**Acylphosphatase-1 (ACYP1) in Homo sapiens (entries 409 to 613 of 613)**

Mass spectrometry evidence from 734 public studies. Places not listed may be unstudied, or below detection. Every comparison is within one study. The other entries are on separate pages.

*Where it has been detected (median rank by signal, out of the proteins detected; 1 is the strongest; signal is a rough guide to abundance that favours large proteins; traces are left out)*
  cholangiocytes — rank 4300 of 7500 (1 study)
  Huh7 cells (Homo sapiens with Severe acute respiratory syndrome coronavirus 2) — rank 4300 of 7600 (1 study)
  SD-1 cells — rank 3800 of 5700 (1 study)
  ovarian clear cell carcinoma cells — rank 3900 of 6100 (1 study)
  right atrium — rank 3600 of 5200 (1 study)
  colon organoids — rank 4300 of 7500 (1 study)
  SK-N-BE(2) cells (Homo sapiens with Human alphaherpesvirus 3) — rank 3800 of 5600 (1 study)
  cancer cell lines — rank 4200 of 6900 (2 studies, 3600 to 4800)
  NCI-H292 cells — rank 3900 of 6000 (1 study)
  HFFF-TERT fibroblasts — rank 4000 of 6400 (2 studies, 3400 to 4700)
  MelJuSo cells — rank 4100 of 6700 (1 study)
  embryonic stem cells — rank 4300 of 7200 (3 studies, 1300 to 6300)
  ovarian tumor — rank 4300 of 7300 (3 studies, 3400 to 4400)
  WM239A cells — rank 4300 of 7200 (1 study)
  jejunal mucosa — rank 4100 of 6400 (1 study)
  TEX cells — rank 4200 of 6800 (1 study)
  PL-21 cells — rank 3900 of 5700 (1 study)
  SKOV3-IP1 cells — rank 4100 of 6300 (1 study)
  Calu-3 cells (Homo sapiens with Severe acute respiratory syndrome coronavirus 2) — rank 4400 of 7400 (3 studies, 4200 to 5100)
  HFFF-TERT fibroblasts (Homo sapiens with Vaccinia virus) — rank 4200 of 6500 (2 studies, 3500 to 4800)
  A549-ACE2 cells (Homo sapiens with Severe acute respiratory syndrome-related coronavirus) — rank 3900 of 5700 (1 study)
  fibroblasts (Homo sapiens with human cytomegalovirus) — rank 4200 of 6600 (1 study)
  NB4 cells — rank 4000 of 6000 (1 study)
  exocrine pancreas parenchyma — rank 4000 of 5900 (1 study)
  head and neck squamous cell carcinoma tumor — rank 5100 of 9200 (1 study)
  HFFF-TERT fibroblasts (Homo sapiens with Human betaherpesvirus 5) — rank 4700 of 7800 (1 study)
  embryoid bodies — rank 4500 of 7200 (1 study)
  Mono-Mac-6 cells — rank 4100 of 6000 (1 study)
  OV231 cells — rank 4500 of 7200 (1 study)
  foreskin fibroblasts — rank 4600 of 7200 (1 study)
  placenta barrier model — rank 4700 of 7200 (1 study)
  KCNR cells — rank 5200 of 8700 (1 study)
  CD34+ hematopoietic stem/progenitor cells — rank 4600 of 7000 (1 study)
  lung tumor — rank 4600 of 6800 (2 studies, 4500 to 4700)
  iPSC-derived macrophages — rank 5300 of 9100 (1 study)
  iPSC-derived astrocytes (Homo sapiens with JC polyomavirus) — rank 4900 of 7600 (1 study)
  exocrine pancreas — rank 4600 of 6700 (1 study)
  KYSE-270 cells — rank 5200 of 8300 (1 study)
  KBM-7 cells — rank 5000 of 7500 (1 study)
  urothelial cells — rank 5000 of 7500 (1 study)
  urothelial cells (Homo sapiens with BK polyomavirus) — rank 5000 of 7500 (1 study)
  1321N1 cells — rank 6100 of 11000 (1 study)

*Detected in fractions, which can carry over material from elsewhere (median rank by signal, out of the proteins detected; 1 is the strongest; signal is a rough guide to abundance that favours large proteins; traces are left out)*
  HEK293F cells, sucrose cushion pellet — rank 200 of 2000 (1 study)
  aorta, heparin cation exchange peak — rank 300 of 1900 (1 study)
  HEK293F cells, cytosol — rank 440 of 2900 (1 study)
  SW480 cells, culture medium — rank 750 of 5100 (1 study)
  hippocampus, lysis buffer extract — rank 740 of 4300 (1 study)
  IMR-90 cells, soluble fraction — rank 1200 of 7100 (1 study)
  HEK293F cells, cytoplasm — rank 1100 of 5700 (1 study)
  retina, lysis buffer extract — rank 1000 of 4400 (1 study)
  LS1034 cells, culture medium — rank 1200 of 5700 (1 study)
  lung cancer cell lines, culture medium — rank 1100 of 4100 (1 study)
  engineered vascular tissue, soluble extract — rank 2200 of 8100 (1 study)

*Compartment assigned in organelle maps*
  cytosol — U2OS cells, NCI-H1568 cells, NCI-H1975 cells, HEK293 cells, SGBS adipocytes, SGBS preadipocytes, A549 cells

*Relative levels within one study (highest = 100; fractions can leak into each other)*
  haematopoietic and lymphoid cancer cell lines 100, autonomic ganglia cancer cell lines 49, stomach cancer cell lines 38, large intestine cancer cell lines 36, down to upper aerodigestive tract cancer cell lines 16
  BT-549 cells 100, HCC70 cells 85, MCF7 cells 70, HCC1187 cells 65, down to SK-BR-3 cells 38
  MDA-MB-157 cells 100, T47D cells 71, CAL-51 cells 62, SUM149PT cells 62, down to HCC1143 cells 37
  BT-549 cells 100, MDA-MB-231 cells 81, MDA-MB-468 cells 73, HCC1937 cells 73, down to SUM185PE cells 35
  ME-1 cells 100, HEL92.1.7 cells 93, UT-7 cells 83, OCI-AML2 cells 80, down to OCI-AML3 cells 22
  SK-MEL-1 cells 100, SH-4 cells 84, SK-MEL-3 cells 46, A375 cells 45, down to G-361 cells 31
  MOLT-3 cells 100, NALL-1 cells 83, BE-13 cells 80, KARPAS-45 cells 80, down to SUP-B15 cells 30
  COR-L24 cells 100, TT cells 11, KYSE-270 cells 5, SU.86.86 cells 3
  Jurkat cells 100, HEK293T cells 53, CAL-33 cells 29, SK-N-AS cells 26
  SNU-387 cells 100, HLE cells 66, HLF cells 66, PH5CH hepatocytes 45, down to SNU-182 cells 13
  NCI-H2030 cells 100, A431 cells 56, NCI-H1975 cells 48, K562 cells 48, down to MCF7 cells 17
  lung cancer cell lines culture medium 100, colorectal cancer cell lines culture medium 66, pancreatic cancer cell lines culture medium 58, cancer-associated fibroblasts culture medium 55
  PANC-1 cells 100, Panc 10.05 cells 70, SW1990 cells 31, AsPC-1 cells 25, down to HPAC cells 2
  SNU-387 cells 100, HLE cells 67, HLF cells 66, PH5CM-LTb1 cells 55, down to SNU-182 cells 13
  red blood cells 100, reticulocytes 47
  fractions of neural stem cells: cytosol 100, whole 85, nucleus 30

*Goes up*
  dBET6-resistant vs parental [human A1847 ovarian cancer cells]: 2x (n=4)
  thalidomide-degrader-resistant vs parental [human A1847 ovarian cancer cells]: 2x (n=4)
  doxycycline-induced EWSR1-FLI1 knockdown vs untreated [human A673 Ewing sarcoma cells with doxycycline-inducible EWSR1-FLI1 shRNA]: 1.6x (n=3)
  24 h after induction vs uninduced, both DMSO vehicle [chromatin fraction of human BLaER1 cells]: 1.9x (n=3)
  7 days storage vs immediate processing, citrate tube [large extracellular vesicles isolated from blood plasma of healthy adults]: quantified only in Citrate 7 d (n=3)
  BT-549 triple-negative breast cancer cells vs non-tumorigenic MCF-10A cells [human BT-549 breast cancer cells vs human MCF-10A breast epithelial cells]: 12x (n=9)
  SARS-CoV-2 infection (24 h) vs mock [human Calu-3 cells]: 1.4x (n=3)
  day 25 vs day 0 of differentiation [human cerebral organoids derived from stem cells]: 1.4x (n=4)
  day 43 vs day 0 of differentiation [human cerebral organoids derived from stem cells]: 2x (n=4)
  day 70 vs day 0 of differentiation [human cerebral organoids derived from stem cells]: 2.7x (n=4)
  day 120 vs day 0 of differentiation [human cerebral organoids derived from stem cells]: 2.7x (n=4)
  cortical organoids (IDMA medium) vs undifferentiated iPSCs [10-week cortical organoids differentiated from human induced pluripotent stem cells vs human induced pluripotent stem cells (UCLiOO017-A-1 line)]: 5.4x (n=3)
  Plasmax vs EMEM culture medium [human CRL-1620 brain cancer cells]: quantified only in Plasmax (n=3)
  STM METTL3 inhibitor vs DMSO [secreted proteins in conditioned medium of cultured human cells]: 1.3x (n=4)
  rosiglitazone vs solvent control [adipocytes differentiated in culture from stromal vascular fraction cells of human subcutaneous adipose tissue]: 1.6x (n=7)
  embryoid body differentiation vs undifferentiated stem cells [embryoid bodies differentiated from human H9 embryonic stem cells vs human H9 embryonic stem cells]: 1.9x (n=3)
  embryoid body differentiation vs undifferentiated stem cells [embryoid bodies differentiated from human HS980 embryonic stem cells vs human HS980 embryonic stem cells]: 1.3x (n=3)
  5 µM FRB44 vs untreated [patient-derived GNS166 glioma stem cells cultured as adherent neural stem cell cultures]: 1.7x (n=4)
  5 µM FRB56 vs untreated [patient-derived GNS166 glioma stem cells cultured as adherent neural stem cell cultures]: 1.8x (n=4)
  chronic heat stress 39 °C for 4 days vs 37 °C, Hsp90α knockout [human HEK293T cells]: 1.8x (n=3)
  chronic heat stress 39 °C for 1 day vs 37 °C, Hsp90β knockout [human HEK293T cells]: 1.6x (n=3)
  chronic heat stress 39 °C for 4 days vs 37 °C, Hsp90β knockout [human HEK293T cells]: 2.3x (n=3)
  HNF4A DNA-binding domain deletion vs wild type, at day 16 [immature hepatocytes (day 16 of differentiation) derived from human embryonic stem cells]: 4.2x (n=4)
  HCMV infection (72 h) vs mock, in wild-type cells [human HFF-1 foreskin fibroblasts]: 1.5x (n=4)
  HCMV infection (48 h) vs mock, in ZAP knockout cells [human HFF-1 foreskin fibroblasts]: 1.6x (n=4)
  Inflachromene (5 days) vs untreated [proliferative early-passage human IMR90 lung fibroblasts]: 2x (n=3)
  Ngn2-induced neurons (18 days) vs hiPSCs [human hiPSC-derived Ngn2-induced neurons vs human hiPSCs]: 8.8x (n=2)
  differentiation time point 10 vs time point 1 [human iPSC-derived NGN2-induced glutamatergic neurons]: 5.9x (n=2)
  day 2 vs day 0 of neuronal differentiation [H9 human embryonic stem cells differentiating into induced neurons by NGN2 induction]: 1.4x (n=2)
  day 4 vs day 0 of neuronal differentiation [H9 human embryonic stem cells differentiating into induced neurons by NGN2 induction]: 2.2x (n=2)
  day 6 vs day 0 of neuronal differentiation [H9 human embryonic stem cells differentiating into induced neurons by NGN2 induction]: 2.7x (n=2)
  day 8 vs day 0 of neuronal differentiation [H9 human embryonic stem cells differentiating into induced neurons by NGN2 induction]: 2.8x (n=2); this study has 2 more such comparisons
  9 days of differentiation vs undifferentiated iPSCs [human iPSC-derived NGN2-induced glial-free excitatory neurons (igNeurons) differentiated from iPSCs]: 8.3x (n=3)
  day 15 vs day 9 of differentiation [human iPSC-derived NGN2-induced glial-free excitatory neurons (igNeurons) differentiated from iPSCs]: 1.7x (n=3)
  day 40 neurons vs undifferentiated iPSCs [human iPSC-derived NGN2-induced glial-free excitatory neurons (igNeurons) differentiated from iPSCs]: 21x (n=3)
  day 7 of neuronal induction vs undifferentiated iPSCs [human iPSC-derived cells carrying doxycycline-inducible NGN2, cultured feeder-free]: 2.7x (n=3)
  JC polyomavirus infection (day 28) vs mock infection [small extracellular vesicles from the supernatant of human iPSC-derived astrocytes]: 1.9x (n=4)
  day 17 of differentiation vs day 0 [human induced pluripotent stem cells differentiated into keratinocytes in culture]: 2.3x (n=5)
  day 3 of neuronal differentiation vs undifferentiated iPSCs [human KOLF2.1J iPSCs differentiated into neurons in culture]: 2.7x (n=5)
  day 7 of neuronal differentiation vs undifferentiated iPSCs [human KOLF2.1J iPSCs differentiated into neurons in culture]: 2.5x (n=5)
  day 10 of neuronal differentiation vs undifferentiated iPSCs [human KOLF2.1J iPSCs differentiated into neurons in culture]: 4.9x (n=5)
  day 14 of neuronal differentiation vs undifferentiated iPSCs [human KOLF2.1J iPSCs differentiated into neurons in culture]: 5.6x (n=5); this study has 2 more such comparisons
  ATP6V1E1 knockdown vs non-targeting control [lysosomes isolated by Lyso-IP from human K562 CRISPRi cells (total lysosomal extract)]: 1.7x (n=3)
  TGF-β1 (48 h) vs untreated [culture medium of human kidney PDGFRβ+ mesenchymal cells]: 2.3x (n=3)
  day 15 of differentiation vs day 0, wild type [human LUHMES cells differentiated towards neurons in culture]: 2.1x (n=3)
  large cell neuroendocrine carcinoma vs adenocarcinoma [early-stage non-small cell lung cancer tumours]: 2.6x (n=10)
  long-term estrogen-deprived (LTED) vs parental, both serum-starved and unstimulated [human MCF7 breast cancer cells]: 2.9x (n=3)
  tamoxifen-resistant (TAMR) vs parental, both serum-starved and unstimulated [human MCF7 breast cancer cells]: 1.8x (n=3)
  long-term estrogen-deprived (LTED) cells in their own estrogen-free medium vs parental cells in normal medium [human MCF7 breast cancer cells]: 3.1x (n=3)
  long-term estrogen deprivation vs parental regular medium [human MCF7 breast cancer cells]: 3.1x (n=3)
  Melbourne Medium vs conventional DMEM, both in 2D culture [human MDA-MB-231 breast cancer cells]: 2.3x (n=4)
  MDA-MB-231 triple-negative breast cancer cells vs non-tumorigenic MCF-10A cells [human MDA-MB-231 breast cancer cells vs human MCF-10A breast epithelial cells]: 11x (n=9)
  formalin-fixed paraffin-embedded vs fresh frozen preservation [WHO grade I meningioma tumour tissue from patients]: 4.3x (n=8)
  differentiation time point 10 vs time point 1 [human iPSC-derived patterned motor neurons]: 4.2x (n=2)
  RMC-7977 (168 h) vs DMSO [human PANC-1 pancreatic cancer cells]: 2x (n=3)
  STAU1 knockdown vs control [human RD embryonal rhabdomyosarcoma cells]: 1.7x (n=3)
  vemurafenib-resistant vs vemurafenib-sensitive parental cells [human RKO colon carcinoma cells]: 2.2x (n=7)
  differentiated vs undifferentiated, wild type [human SH-SY5Y neuroblastoma cells]: 2.4x (n=3)
  retinoic acid then retinoic acid plus TPA in 10% FBS for 6 days vs undifferentiated [human SH-SY5Y neuroblastoma cells]: 1.6x (n=3)
  retinoic acid in 3% FBS for 6 days vs undifferentiated [human SH-SY5Y neuroblastoma cells]: 1.6x (n=3)
  retinoic acid then retinoic acid plus TPA in 3% FBS for 6 days vs undifferentiated [human SH-SY5Y neuroblastoma cells]: 1.9x (n=3)
  3D culture vs 2D culture [human SK-HEP-1 hepatocellular carcinoma cells]: 1.6x (n=4)
  leiomyosarcoma vs undifferentiated pleomorphic sarcoma [formalin-fixed paraffin-embedded soft tissue sarcoma tumours from patients]: 2.1x (n=10)
  4 days vs 0 min of differentiation [human pluripotent stem cells differentiating into cerebral organoids]: 1.3x (n=4)
  8 days vs 0 min of differentiation [human pluripotent stem cells differentiating into cerebral organoids]: 1.5x (n=4)
  acidic pH 6.4 vs pH 7.4, both in hypoxia [human SW1222 colorectal cancer cells]: 1.7x (n=3)

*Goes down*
  CR-1-31-B (10 nM, 36 h) vs DMSO [human A375 melanoma cells]: 1.8x (n=4)
  bleomycin (60 ug/mL, 72 h) vs DMSO control [human A549 lung adenocarcinoma cells]: 1.6x (n=5)
  osteogenic induction for 14 days vs growth medium (day 0), mock control cells [human ASC/TERT1 adipose-derived mesenchymal stem cells carrying an empty vector]: 3.6x (n=3)
  osteogenic induction for 14 days vs growth medium (day 0), control shRNA cells [human ASC/TERT1 adipose-derived mesenchymal stem cells carrying a control shRNA vector]: 2.9x (n=3)
  EBV infection (2 days) vs uninfected [primary B cells isolated from human peripheral blood and cultured]: 1.5x (n=3)
  EBV infection (4 days) vs uninfected [primary B cells isolated from human peripheral blood and cultured]: 1.7x (n=3)
  EBV infection (7 days) vs uninfected [primary B cells isolated from human peripheral blood and cultured]: 1.7x (n=3)
  EBV infection (14 days) vs uninfected [primary B cells isolated from human peripheral blood and cultured]: 1.8x (n=3)
  EBV infection (28 days) vs uninfected [primary B cells isolated from human peripheral blood and cultured]: 1.7x (n=3)
  bone marrow (immature) reticulocytes vs circulating reticulocytes [human bone marrow reticulocytes vs human circulating reticulocytes isolated from peripheral blood]: quantified only in circulating reticulocytes (n=4)
  triple-negative breast tumor vs matched adjacent non-tumor tissue [surgically resected breast tissue from patients with triple-negative breast cancer]: 1.8x (n=9)
  doxycycline-induced EWSR1-ERG knockdown vs untreated [human CHLA-25 Ewing sarcoma cells with doxycycline-inducible EWSR1-ERG shRNA]: 1.7x (n=3)
  FBL knockdown vs scrambled control, 96 h [cultured human cells]: 1.3x (n=3)
  toxic epidermal necrolysis vs healthy skin [pan-cytokeratin-positive keratinocytes laser-microdissected from FFPE skin biopsies of people]: 2.7x (n=5)
  STIL vs FOXJ1-negative epithelium [laser-microdissected epithelial cells from human fallopian tube lesions and high-grade serous carcinoma]: 1.8x (n=8)
  p53 signature vs FOXJ1-negative epithelium [laser-microdissected epithelial cells from human fallopian tube lesions and high-grade serous carcinoma]: 1.9x (n=5)
  invasive carcinoma vs FOXJ1-negative epithelium [laser-microdissected epithelial cells from human fallopian tube lesions and high-grade serous carcinoma]: 2x (n=6)
  auranofin vs untreated control [human HCT116 colorectal carcinoma cells]: 1.7x (n=3)
  ATP5MG-tFT vs ILE-Deg-tFT expression [human HEK293 Flp-In T-REx cells]: 1.7x (n=4)
  ATP5F1B knockout vs wild type [human HEK293 cells]: 1.6x (n=3)
  ATP5PD knockout vs wild type [human HEK293T cells]: 1.6x (n=3)
  MG132 vs DMSO in complete medium [human HEK293T cells]: 1.8x (n=4)
  MG132 vs DMSO in cysteine-free medium [human HEK293T cells]: 1.8x (n=4)
  MG132 (from 2 h after infection) vs no MG132, in vaccinia virus infection at 12 h [human HFFF-TERT fibroblasts]: 1.4x (n=3)
  ionizing radiation-induced senescence vs proliferating cells [human hTERT RPE-1 retinal pigment epithelial cells]: 1.6x (n=4)
  MERS-CoV infection (24 h) vs mock [human Huh7 hepatoma cells]: 1.6x (n=3)
  aneurysm tissue without thrombus vs control aorta [infrarenal abdominal aorta tissue from human adults]: 1.7x (n=5)
  passage 0 vs day 17 of differentiation [human induced pluripotent stem cells differentiated into keratinocytes in culture]: 2.1x (n=5)
  HSV-1 (MOI 1, 5 days) vs mock infection [human iPSC-derived (KOLF2.1J) neurons differentiated for 21 days]: 2.2x (n=3)
  day 7 of differentiation vs day 0 iPSCs [human Ff-I01 iPSCs differentiated into hepatocyte-like cells in 2D culture]: 2x (n=3)
  day 9 of differentiation vs day 0 iPSCs [human Ff-I01 iPSCs differentiated into hepatocyte-like cells in 2D culture]: 1.5x (n=3)
  day 11 of differentiation vs day 0 iPSCs [human Ff-I01 iPSCs differentiated into hepatocyte-like cells in 2D culture]: 2.4x (n=3)
  day 13 of differentiation vs day 0 iPSCs [human Ff-I01 iPSCs differentiated into hepatocyte-like cells in 2D culture]: 3.2x (n=3); this study has 2 more such comparisons
  apical-out suspension culture vs Matrigel culture, both in differentiation medium for 6 days [human jejunal enteroids derived from adult stem cells]: 2.4x (n=4)
  chronic BRAF-inhibitor resistant vs parental, both DMSO-treated [human K029A melanoma cells]: 1.5x (n=3)
  differentiation day 3 (72 h) vs proliferating myoblasts (day -1) [immortalized human KM155C25 skeletal muscle satellite cells]: 1.3x (n=3)
  differentiation day 4 (96 h) vs proliferating myoblasts (day -1) [immortalized human KM155C25 skeletal muscle satellite cells]: 1.4x (n=3)
  co-culture with neural progenitor cells vs spheroids alone [human MCF-7 breast cancer cells FACS-sorted from 3D spheroids]: 2.2x (n=4)
  palbociclib (7 days) vs DMSO, in serum-containing medium [human MDA-MB-231 breast cancer cells]: 1.4x (n=2)
  palbociclib (7 days) vs DMSO, serum-free medium for the last 24 h [human MDA-MB-231 breast cancer cells]: 1.4x (n=3)
  JPH203 vs untreated [human MIA PaCa-2 pancreatic cancer cells]: 1.3x (n=3)
  day 8 vs day 0 of neuronal induction, 3D culture [human ReNcell neural stem cells differentiated into neurons]: 1.5x (n=2)
  day 18 vs day 0 of neuronal induction, 3D culture [human ReNcell neural stem cells differentiated into neurons]: 2.1x (n=2)
  CDS2 knockout vs control sgRNA [human SK-MEL-2 melanoma cells]: 1.7x (n=4)
  etoposide-resistant WERI-ETOR vs parental WERI-RB1 [human WERI-RB1 retinoblastoma cells]: 1.6x (n=5)

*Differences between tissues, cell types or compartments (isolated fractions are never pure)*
  late vs early endosomes, infected without amphotericin B [Homo sapiens A549 cells]: 1.6x higher (n=3)
  heparin cation exchange peak vs protein extract [guanidine-HCl extracts of thoracic aortic aneurysm tissue from patients]: 25x higher (n=4)
  density fraction 4 (endo-lysosomal-enriched EVs) vs fraction 1 (plasma membrane-enriched EVs) [extracellular vesicles isolated by density gradient from postmortem brain tissue of individuals with Alzheimer's disease]: 2.2x lower (n=8)
  density fraction 7 (mitochondria-enriched EVs) vs fraction 4 (endo-lysosomal-enriched EVs) [extracellular vesicles isolated by density gradient from postmortem brain tissue of individuals with Alzheimer's disease]: 2.1x lower (n=8)
  density fraction 8 vs fraction 1 [extracellular vesicles isolated by density gradient from postmortem brain tissue of individuals with Alzheimer's disease]: 5.5x lower (n=5)
  nucleus vs cytosol, resting cells [Homo sapiens CD4+ T cells]: 4.9x lower (n=3)
  membrane/organelle fraction vs cytosol, resting cells [Homo sapiens CD4+ T cells]: 3.2x lower (n=3)
  isolated cerebral vessels vs bulk cortical tissue [cortical brain tissue of healthy adult humans]: 10x lower (n=4)
  FOXJ1-positive vs FOXJ1-negative epithelium [laser-microdissected epithelial cells from human fallopian tube lesions and high-grade serous carcinoma]: 2.9x higher (n=25)
  nuclear fraction vs cytoplasmic fraction [Homo sapiens HEK293F cells]: 5.9x lower (n=4)
  HepG2 cells vs PH5CH hepatocytes [Homo sapiens]: 2.1x lower (n=3)
  HT-29 cells vs iPSCs [Homo sapiens]: 2.9x higher (n=3)
  Huh-7 Lunet hepatoma cells vs HEK293 cells [Homo sapiens]: 1.9x lower (n=4)
  hiPS cells vs HEK293 cells, both carrying inducible KRAB-dCas9 [Homo sapiens]: 3.3x lower (n=3)
  30,000 g pellet vs 10,000 g pellet [extracellular vesicles from conditioned medium of human Jurkat cells]: 2.8x higher (n=3)
  KURAMOCHI vs CAOV3 cells [Homo sapiens]: 2.8x higher (n=6)
  nucleus vs whole cell input [human neural stem cells]: 2.9x lower (n=4)
  nucleus vs cytosol [human neural stem cells]: 3.4x lower (n=4)
  hSYN1::dTomato+ neurons vs SOX2::EGFP+ progenitors at day 40 [Homo sapiens]: 1.3x higher (n=3)
  islets vs exocrine tissue, non-pregnant [Homo sapiens]: 2.1x higher (n=6)
  regulatory T cells vs conventional CD4+ T cells [Homo sapiens]: 1.5x higher (n=3)
  fibroblast-like synoviocytes vs mesenchymal stromal cells [Homo sapiens]: 2.1x higher (n=5)

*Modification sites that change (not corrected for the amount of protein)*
  K25 acetylation (P07311): HDAC3 knockout with catalytically inactive HDAC3 vs wild type [human HAP1 cells]: 1.8x lower (n=3)
  K58 acetylation (P07311): HDAC3 knockout with catalytically inactive HDAC3 vs wild type [human HAP1 cells]: 1.8x lower (n=3)